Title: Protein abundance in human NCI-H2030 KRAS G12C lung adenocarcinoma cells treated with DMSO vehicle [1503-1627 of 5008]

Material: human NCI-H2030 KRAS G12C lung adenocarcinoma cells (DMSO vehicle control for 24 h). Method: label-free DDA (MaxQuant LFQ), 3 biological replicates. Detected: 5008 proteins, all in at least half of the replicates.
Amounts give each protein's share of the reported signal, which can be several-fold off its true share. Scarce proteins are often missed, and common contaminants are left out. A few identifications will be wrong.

{"Rank": 1503, "Gene": "NIBAN2", "Protein": "Protein Niban 2", "Share (ppm)": 110, "Seen in": "3/3"}
{"Rank": 1504, "Gene": "MYG1", "Protein": "MYG1 exonuclease", "Share (ppm)": 110, "Seen in": "3/3"}
{"Rank": 1505, "Gene": "LSM4", "Protein": "U6 snRNA-associated Sm-like protein LSm4", "Share (ppm)": 110, "Seen in": "3/3"}
{"Rank": 1506, "Gene": "ABI1", "Protein": "Abl interactor 1", "Share (ppm)": 110, "Seen in": "3/3"}
{"Rank": 1507, "Gene": "TBCE", "Protein": "Tubulin-specific chaperone E", "Share (ppm)": 110, "Seen in": "3/3"}
{"Rank": 1508, "Gene": "TOMM34", "Protein": "Mitochondrial import receptor subunit TOM34", "Share (ppm)": 110, "Seen in": "3/3"}
{"Rank": 1509, "Gene": "TM9SF3", "Protein": "Transmembrane 9 superfamily member 3", "Share (ppm)": 110, "Seen in": "3/3"}
{"Rank": 1510, "Gene": "PPP1R2/PPP1R2B", "Protein": "Protein phosphatase inhibitor 2", "Share (ppm)": 110, "Seen in": "2/3"}
{"Rank": 1511, "Gene": "HCCS", "Protein": "Holocytochrome c-type synthase", "Share (ppm)": 110, "Seen in": "3/3"}
{"Rank": 1512, "Gene": "RAD23B", "Protein": "UV excision repair protein RAD23 homolog B", "Share (ppm)": 110, "Seen in": "3/3"}
{"Rank": 1513, "Gene": "API5", "Protein": "Apoptosis inhibitor 5", "Share (ppm)": 110, "Seen in": "3/3"}
{"Rank": 1514, "Gene": "MTX1", "Protein": "Metaxin-1", "Share (ppm)": 110, "Seen in": "3/3"}
{"Rank": 1515, "Gene": "EMD", "Protein": "Emerin", "Share (ppm)": 110, "Seen in": "3/3"}
{"Rank": 1516, "Gene": "COPS3", "Protein": "COP9 signalosome complex subunit 3", "Share (ppm)": 110, "Seen in": "3/3"}
{"Rank": 1517, "Gene": "SAMHD1", "Protein": "Deoxynucleoside triphosphate triphosphohydrolase SAMHD1", "Share (ppm)": 110, "Seen in": "3/3"}
{"Rank": 1518, "Gene": "MRPS17", "Protein": "Small ribosomal subunit protein uS17m", "Share (ppm)": 110, "Seen in": "3/3"}
{"Rank": 1519, "Gene": "NRBP1", "Protein": "Nuclear receptor-binding protein", "Share (ppm)": 110, "Seen in": "3/3"}
{"Rank": 1520, "Gene": "HSD17B12", "Protein": "Very-long-chain 3-oxoacyl-CoA reductase", "Share (ppm)": 110, "Seen in": "3/3"}
{"Rank": 1521, "Gene": "NIF3L1", "Protein": "NIF3-like protein 1", "Share (ppm)": 110, "Seen in": "3/3"}
{"Rank": 1522, "Gene": "FUBP3", "Protein": "Far upstream element-binding protein 3", "Share (ppm)": 110, "Seen in": "3/3"}
{"Rank": 1523, "Gene": "PDS5A", "Protein": "Sister chromatid cohesion protein PDS5 homolog A", "Share (ppm)": 110, "Seen in": "3/3"}
{"Rank": 1524, "Gene": "TBL2", "Protein": "Transducin beta-like protein 2", "Share (ppm)": 110, "Seen in": "3/3"}
{"Rank": 1525, "Gene": "CSTF2", "Protein": "Cleavage stimulation factor subunit 2", "Share (ppm)": 110, "Seen in": "3/3"}
{"Rank": 1526, "Gene": "SUN2", "Protein": "SUN domain-containing protein 2", "Share (ppm)": 110, "Seen in": "3/3"}
{"Rank": 1527, "Gene": "PDHA1", "Protein": "Pyruvate dehydrogenase E1 component subunit alpha, somatic form, mitochondrial", "Share (ppm)": 110, "Seen in": "3/3"}
{"Rank": 1528, "Gene": "IST1", "Protein": "IST1 homolog", "Share (ppm)": 110, "Seen in": "3/3"}
{"Rank": 1529, "Gene": "MPST", "Protein": "3-mercaptopyruvate sulfurtransferase", "Share (ppm)": 110, "Seen in": "3/3"}
{"Rank": 1530, "Gene": "CCDC47", "Protein": "PAT complex subunit CCDC47", "Share (ppm)": 110, "Seen in": "3/3"}
{"Rank": 1531, "Gene": "DERL1", "Protein": "Derlin-1", "Share (ppm)": 110, "Seen in": "3/3"}
{"Rank": 1532, "Gene": "RTKN", "Protein": "Rhotekin", "Share (ppm)": 110, "Seen in": "3/3"}
{"Rank": 1533, "Gene": "RAB8A", "Protein": "Ras-related protein Rab-8A", "Share (ppm)": 110, "Seen in": "3/3"}
{"Rank": 1534, "Gene": "GMPPA", "Protein": "Mannose-1-phosphate guanylyltransferase regulatory subunit alpha", "Share (ppm)": 110, "Seen in": "3/3"}
{"Rank": 1535, "Gene": "ARL6IP5", "Protein": "PRA1 family protein 3", "Share (ppm)": 110, "Seen in": "3/3"}
{"Rank": 1536, "Gene": "SVIL", "Protein": "Supervillin", "Share (ppm)": 110, "Seen in": "3/3"}
{"Rank": 1537, "Gene": "SMU1", "Protein": "WD40 repeat-containing protein SMU1", "Share (ppm)": 110, "Seen in": "3/3"}
{"Rank": 1538, "Gene": "VAMP3", "Protein": "Vesicle-associated membrane protein 3", "Share (ppm)": 110, "Seen in": "3/3"}
{"Rank": 1539, "Gene": "MMGT1", "Protein": "ER membrane protein complex subunit 5", "Share (ppm)": 110, "Seen in": "3/3"}
{"Rank": 1540, "Gene": "CHCHD3", "Protein": "MICOS complex subunit MIC19", "Share (ppm)": 110, "Seen in": "3/3"}
{"Rank": 1541, "Gene": "CLNS1A", "Protein": "Methylosome subunit pICln", "Share (ppm)": 110, "Seen in": "3/3"}
{"Rank": 1542, "Gene": "SMC1A", "Protein": "Structural maintenance of chromosomes protein 1A", "Share (ppm)": 110, "Seen in": "3/3"}
{"Rank": 1543, "Gene": "PPIF", "Protein": "Peptidyl-prolyl cis-trans isomerase F, mitochondrial", "Share (ppm)": 110, "Seen in": "3/3"}
{"Rank": 1544, "Gene": "COQ6", "Protein": "Ubiquinone biosynthesis monooxygenase COQ6, mitochondrial", "Share (ppm)": 110, "Seen in": "3/3"}
{"Rank": 1545, "Gene": "SRRT", "Protein": "Serrate RNA effector molecule homolog", "Share (ppm)": 110, "Seen in": "3/3"}
{"Rank": 1546, "Gene": "GPX8", "Protein": "Probable glutathione peroxidase 8", "Share (ppm)": 110, "Seen in": "3/3"}
{"Rank": 1547, "Gene": "SEPTIN8", "Protein": "Septin-8", "Share (ppm)": 110, "Seen in": "3/3"}
{"Rank": 1548, "Gene": "UQCRQ", "Protein": "Cytochrome b-c1 complex subunit 8", "Share (ppm)": 110, "Seen in": "3/3"}
{"Rank": 1549, "Gene": "DDX47", "Protein": "Probable ATP-dependent RNA helicase DDX47", "Share (ppm)": 110, "Seen in": "3/3"}
{"Rank": 1550, "Gene": "NAE1", "Protein": "NEDD8-activating enzyme E1 regulatory subunit", "Share (ppm)": 110, "Seen in": "3/3"}
{"Rank": 1551, "Gene": "CTBP2", "Protein": "C-terminal-binding protein 2", "Share (ppm)": 110, "Seen in": "3/3"}
{"Rank": 1552, "Gene": "KDM1A", "Protein": "Lysine-specific histone demethylase 1A", "Share (ppm)": 110, "Seen in": "3/3"}
{"Rank": 1553, "Gene": "SLC4A1AP", "Protein": "Kanadaptin", "Share (ppm)": 110, "Seen in": "3/3"}
{"Rank": 1554, "Gene": "TATDN1", "Protein": "Deoxyribonuclease TATDN1", "Share (ppm)": 100, "Seen in": "3/3"}
{"Rank": 1555, "Gene": "SDHB", "Protein": "Succinate dehydrogenase [ubiquinone] iron-sulfur subunit, mitochondrial", "Share (ppm)": 100, "Seen in": "3/3"}
{"Rank": 1556, "Gene": "PPIL3", "Protein": "Peptidyl-prolyl cis-trans isomerase-like 3", "Share (ppm)": 100, "Seen in": "3/3"}
{"Rank": 1557, "Gene": "ECI2", "Protein": "Enoyl-CoA delta isomerase 2", "Share (ppm)": 100, "Seen in": "3/3"}
{"Rank": 1558, "Gene": "XRN2", "Protein": "5'-3' exoribonuclease 2", "Share (ppm)": 100, "Seen in": "3/3"}
{"Rank": 1559, "Gene": "HIGD2A", "Protein": "HIG1 domain family member 2A, mitochondrial", "Share (ppm)": 100, "Seen in": "3/3"}
{"Rank": 1560, "Gene": "PDAP1", "Protein": "28 kDa heat- and acid-stable phosphoprotein", "Share (ppm)": 100, "Seen in": "3/3"}
{"Rank": 1561, "Gene": "RPIA", "Protein": "Ribose-5-phosphate isomerase", "Share (ppm)": 100, "Seen in": "3/3"}
{"Rank": 1562, "Gene": "LSM7", "Protein": "U6 snRNA-associated Sm-like protein LSm7", "Share (ppm)": 100, "Seen in": "3/3"}
{"Rank": 1563, "Gene": "IPO9", "Protein": "Importin-9", "Share (ppm)": 100, "Seen in": "3/3"}
{"Rank": 1564, "Gene": "OGFOD1", "Protein": "Prolyl 3-hydroxylase OGFOD1", "Share (ppm)": 100, "Seen in": "3/3"}
{"Rank": 1565, "Gene": "DFFA", "Protein": "DNA fragmentation factor subunit alpha", "Share (ppm)": 100, "Seen in": "3/3"}
{"Rank": 1566, "Gene": "TRIP10", "Protein": "Cdc42-interacting protein 4", "Share (ppm)": 100, "Seen in": "3/3"}
{"Rank": 1567, "Gene": "MYL3/MYL1", "Protein": "Myosin light chain 3", "Share (ppm)": 100, "Seen in": "3/3"}
{"Rank": 1568, "Gene": "LETM1", "Protein": "Mitochondrial proton/calcium exchanger protein", "Share (ppm)": 100, "Seen in": "3/3"}
{"Rank": 1569, "Gene": "SRXN1", "Protein": "Sulfiredoxin-1", "Share (ppm)": 100, "Seen in": "3/3"}
{"Rank": 1570, "Gene": "DBI", "Protein": "Acyl-CoA-binding protein", "Share (ppm)": 100, "Seen in": "3/3"}
{"Rank": 1571, "Gene": "ERAP1", "Protein": "Endoplasmic reticulum aminopeptidase 1", "Share (ppm)": 100, "Seen in": "3/3"}
{"Rank": 1572, "Gene": "MTPAP", "Protein": "Poly(A) RNA polymerase, mitochondrial", "Share (ppm)": 100, "Seen in": "3/3"}
{"Rank": 1573, "Gene": "CUL1", "Protein": "Cullin-1", "Share (ppm)": 100, "Seen in": "3/3"}
{"Rank": 1574, "Gene": "ATL2", "Protein": "Atlastin-2", "Share (ppm)": 100, "Seen in": "3/3"}
{"Rank": 1575, "Gene": "MLEC", "Protein": "Malectin", "Share (ppm)": 100, "Seen in": "3/3"}
{"Rank": 1576, "Gene": "QTRT2", "Protein": "Queuine tRNA-ribosyltransferase accessory subunit 2", "Share (ppm)": 100, "Seen in": "3/3"}
{"Rank": 1577, "Gene": "YIF1A", "Protein": "Protein YIF1A", "Share (ppm)": 100, "Seen in": "3/3"}
{"Rank": 1578, "Gene": "HEXB", "Protein": "Beta-hexosaminidase subunit beta", "Share (ppm)": 100, "Seen in": "3/3"}
{"Rank": 1579, "Gene": "DDX52", "Protein": "Probable ATP-dependent RNA helicase DDX52", "Share (ppm)": 100, "Seen in": "3/3"}
{"Rank": 1580, "Gene": "POLDIP2", "Protein": "Polymerase delta-interacting protein 2", "Share (ppm)": 100, "Seen in": "3/3"}
{"Rank": 1581, "Gene": "POLR2B", "Protein": "DNA-directed RNA polymerase II subunit RPB2", "Share (ppm)": 100, "Seen in": "3/3"}
{"Rank": 1582, "Gene": "ZW10", "Protein": "Centromere/kinetochore protein zw10 homolog", "Share (ppm)": 100, "Seen in": "3/3"}
{"Rank": 1583, "Gene": "COLGALT1", "Protein": "Procollagen galactosyltransferase 1", "Share (ppm)": 100, "Seen in": "3/3"}
{"Rank": 1584, "Gene": "TRIP11", "Protein": "Thyroid receptor-interacting protein 11", "Share (ppm)": 100, "Seen in": "3/3"}
{"Rank": 1585, "Gene": "CCNB1", "Protein": "G2/mitotic-specific cyclin-B1", "Share (ppm)": 100, "Seen in": "3/3"}
{"Rank": 1586, "Gene": "LACTB", "Protein": "Serine beta-lactamase-like protein LACTB, mitochondrial", "Share (ppm)": 100, "Seen in": "3/3"}
{"Rank": 1587, "Gene": "KPNA3", "Protein": "Importin subunit alpha-4", "Share (ppm)": 100, "Seen in": "3/3"}
{"Rank": 1588, "Gene": "RPS27L", "Protein": "Ribosomal protein eS27-like", "Share (ppm)": 100, "Seen in": "3/3"}
{"Rank": 1589, "Gene": "CYP4F11", "Protein": "Cytochrome P450 4F11", "Share (ppm)": 100, "Seen in": "3/3"}
{"Rank": 1590, "Gene": "RRAS", "Protein": "Ras-related protein R-Ras", "Share (ppm)": 100, "Seen in": "3/3"}
{"Rank": 1591, "Gene": "MSH2", "Protein": "DNA mismatch repair protein Msh2", "Share (ppm)": 100, "Seen in": "3/3"}
{"Rank": 1592, "Gene": "PECR", "Protein": "Peroxisomal trans-2-enoyl-CoA reductase", "Share (ppm)": 100, "Seen in": "3/3"}
{"Rank": 1593, "Gene": "PRCP", "Protein": "Lysosomal Pro-X carboxypeptidase", "Share (ppm)": 100, "Seen in": "3/3"}
{"Rank": 1594, "Gene": "STAMBP", "Protein": "STAM-binding protein", "Share (ppm)": 100, "Seen in": "3/3"}
{"Rank": 1595, "Gene": "FAM107B", "Protein": "Protein FAM107B", "Share (ppm)": 100, "Seen in": "3/3"}
{"Rank": 1596, "Gene": "NDUFA5", "Protein": "NADH dehydrogenase [ubiquinone] 1 alpha subcomplex subunit 5", "Share (ppm)": 100, "Seen in": "3/3"}
{"Rank": 1597, "Gene": "GPRC5A", "Protein": "Retinoic acid-induced protein 3", "Share (ppm)": 100, "Seen in": "3/3"}
{"Rank": 1598, "Gene": "NOP10", "Protein": "H/ACA ribonucleoprotein complex subunit 3", "Share (ppm)": 100, "Seen in": "3/3"}
{"Rank": 1599, "Gene": "PDE4DIP", "Protein": "Myomegalin", "Share (ppm)": 100, "Seen in": "3/3"}
{"Rank": 1600, "Gene": "MRPL4", "Protein": "Large ribosomal subunit protein uL4m", "Share (ppm)": 100, "Seen in": "3/3"}
{"Rank": 1601, "Gene": "KIF23", "Protein": "Kinesin-like protein KIF23", "Share (ppm)": 100, "Seen in": "3/3"}
{"Rank": 1602, "Gene": "UBFD1", "Protein": "Ubiquitin domain-containing protein UBFD1", "Share (ppm)": 100, "Seen in": "3/3"}
{"Rank": 1603, "Gene": "DDX19B", "Protein": "ATP-dependent RNA helicase DDX19B", "Share (ppm)": 100, "Seen in": "3/3"}
{"Rank": 1604, "Gene": "PRRC2C", "Protein": "Protein PRRC2C", "Share (ppm)": 100, "Seen in": "3/3"}
{"Rank": 1605, "Gene": "MOV10", "Protein": "Helicase MOV-10", "Share (ppm)": 100, "Seen in": "3/3"}
{"Rank": 1606, "Gene": "COX5B", "Protein": "Cytochrome c oxidase subunit 5B, mitochondrial", "Share (ppm)": 100, "Seen in": "3/3"}
{"Rank": 1607, "Gene": "TP53RK", "Protein": "EKC/KEOPS complex subunit TP53RK", "Share (ppm)": 100, "Seen in": "3/3"}
{"Rank": 1608, "Gene": "POGLUT3", "Protein": "Protein O-glucosyltransferase 3", "Share (ppm)": 100, "Seen in": "3/3"}
{"Rank": 1609, "Gene": "PGAM5", "Protein": "Serine/threonine-protein phosphatase PGAM5, mitochondrial", "Share (ppm)": 100, "Seen in": "3/3"}
{"Rank": 1610, "Gene": "FAM3C", "Protein": "Protein FAM3C", "Share (ppm)": 100, "Seen in": "3/3"}
{"Rank": 1611, "Gene": "BCAP29", "Protein": "B-cell receptor-associated protein 29", "Share (ppm)": 100, "Seen in": "3/3"}
{"Rank": 1612, "Gene": "DHCR24", "Protein": "Delta(24)-sterol reductase", "Share (ppm)": 100, "Seen in": "3/3"}
{"Rank": 1613, "Gene": "NME3", "Protein": "Nucleoside diphosphate kinase 3", "Share (ppm)": 100, "Seen in": "3/3"}
{"Rank": 1614, "Gene": "PPP1R12A", "Protein": "Protein phosphatase 1 regulatory subunit 12A", "Share (ppm)": 100, "Seen in": "3/3"}
{"Rank": 1615, "Gene": "PCYT2", "Protein": "Ethanolamine-phosphate cytidylyltransferase", "Share (ppm)": 100, "Seen in": "3/3"}
{"Rank": 1616, "Gene": "TSFM", "Protein": "Elongation factor Ts, mitochondrial", "Share (ppm)": 100, "Seen in": "3/3"}
{"Rank": 1617, "Gene": "COPS4", "Protein": "COP9 signalosome complex subunit 4", "Share (ppm)": 100, "Seen in": "3/3"}
{"Rank": 1618, "Gene": "SEPTIN6", "Protein": "Septin-6", "Share (ppm)": 100, "Seen in": "3/3"}
{"Rank": 1619, "Gene": "GPS1", "Protein": "COP9 signalosome complex subunit 1", "Share (ppm)": 100, "Seen in": "3/3"}
{"Rank": 1620, "Gene": "PRPS2", "Protein": "Ribose-phosphate pyrophosphokinase 2", "Share (ppm)": 100, "Seen in": "3/3"}
{"Rank": 1621, "Gene": "GNL1", "Protein": "Guanine nucleotide-binding protein-like 1", "Share (ppm)": 100, "Seen in": "3/3"}
{"Rank": 1622, "Gene": "MRPL3", "Protein": "Large ribosomal subunit protein uL3m", "Share (ppm)": 100, "Seen in": "3/3"}
{"Rank": 1623, "Gene": "BPHL", "Protein": "Serine hydrolase BPHL", "Share (ppm)": 100, "Seen in": "3/3"}
{"Rank": 1624, "Gene": "DCPS", "Protein": "m7GpppX diphosphatase", "Share (ppm)": 100, "Seen in": "3/3"}
{"Rank": 1625, "Gene": "LMF2", "Protein": "Lipase maturation factor 2", "Share (ppm)": 100, "Seen in": "3/3"}
{"Rank": 1626, "Gene": "HTATIP2", "Protein": "Protein HTATIP2", "Share (ppm)": 100, "Seen in": "3/3"}
{"Rank": 1627, "Gene": "OAS3", "Protein": "2'-5'-oligoadenylate synthase 3", "Share (ppm)": 100, "Seen in": "3/3"}